## NDC1 (Nucleoporin NDC1), Sus scrofa

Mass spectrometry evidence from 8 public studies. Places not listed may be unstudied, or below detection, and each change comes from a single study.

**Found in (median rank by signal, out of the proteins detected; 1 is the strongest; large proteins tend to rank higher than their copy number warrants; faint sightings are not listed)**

- granulosa cells	#650 of 4300 (1 study)
- oocytes	#600 of 1700 (1 study)
- anterior pituitary cells	#1700 of 6400 (1 study)
- sperm	#860 of 1300 (1 study)
- pancreas	#2300 of 6000 (1 study)
- cecum	#2000 of 3500 (1 study)
- pancreatic ductal organoids	#3300 of 8300 (1 study)
- duodenum	#2300 of 3500 (1 study)
- proximal colon	#2400 of 3500 (1 study)
- liver	#3600 of 5600 (1 study)